== Sus scrofa FIS1 (Mitochondrial fission 1 protein) ==

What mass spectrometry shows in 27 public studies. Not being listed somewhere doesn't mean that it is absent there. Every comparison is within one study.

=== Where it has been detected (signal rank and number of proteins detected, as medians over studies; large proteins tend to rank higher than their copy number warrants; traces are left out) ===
  stomach pylorus	rank 210 of 3000 (1 study)
  proximal colon	rank 310 of 3500 (1 study)
  jejunum	rank 360 of 3500 (1 study)
  duodenum	rank 370 of 3500 (1 study)
  ileum	rank 440 of 3300 (1 study)
  cecum	rank 470 of 3500 (1 study)
  longissimus dorsi muscle	rank 700 of 5100 (1 study)
  heart left ventricle	rank 520 of 2400 (2 studies, 420 to 620)
  heart	rank 520 of 2400 (1 study)
  distal colon	rank 700 of 3200 (1 study)
  pancreatic ductal organoids	rank 1200 of 8300 (1 study)
  lung	rank 930 of 4600 (1 study)
  liver	rank 870 of 3700 (2 studies, 670 to 1100)
  cerebral cortex	rank 980 of 4600 (1 study)
  caudate nucleus	rank 1100 of 5100 (1 study)
  fermented sausage (Sus scrofa with Lactococcus lactis)	rank 720 of 1900 (1 study)
  peripheral blood mononuclear cells	rank 950 of 2800 (1 study)
  vocal fold	rank 720 of 1600 (1 study)
  lung lower lobe	rank 1000 of 3200 (1 study)
  stomach fundus	rank 940 of 2400 (1 study)
  skeletal muscle	rank 1100 of 3000 (1 study)
  kidney	rank 1200 of 3300 (1 study)
  pituitary gland	rank 1700 of 6400 (1 study)
  lung	rank 1400 of 4200 (2 studies, 1100 to 1700)
  pancreas	rank 1700 of 6500 (2 studies, 1100 to 2400)
  lung upper lobe	rank 1200 of 2900 (1 study)
  artery	rank 1200 of 2100 (1 study)
  endometrium	rank 1900 of 5100 (1 study)
  oocytes	rank 1100 of 1700 (1 study)
  airway leukocytes	rank 1500 of 2400 (1 study)
  anterior pituitary cells	rank 2800 of 6400 (1 study)
  granulosa cells	rank 2100 of 3700 (2 studies)

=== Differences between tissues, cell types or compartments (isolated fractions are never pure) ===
  gastrointestinal mucus of adult pig | jejunum vs proximal colon | 1.4× higher (n=3)